**rplP Large ribosomal subunit protein uL16 in Yersinia pestis**

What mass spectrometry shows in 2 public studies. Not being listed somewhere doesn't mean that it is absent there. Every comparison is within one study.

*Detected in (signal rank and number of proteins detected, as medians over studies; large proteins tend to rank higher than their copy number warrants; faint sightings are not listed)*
  cultured cells [no. 82 of 1600 (1 study)]
  flea proventriculus (Yersinia pestis with Xenopsylla cheopis) [no. 140 of 1300 (1 study)]

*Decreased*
  Yersinia pestis KIM10+ grown in LB broth at 37 °C to mid-exponential phase | hdfR deletion vs wild type, grown at 37 °C | 1.9-fold (n=5)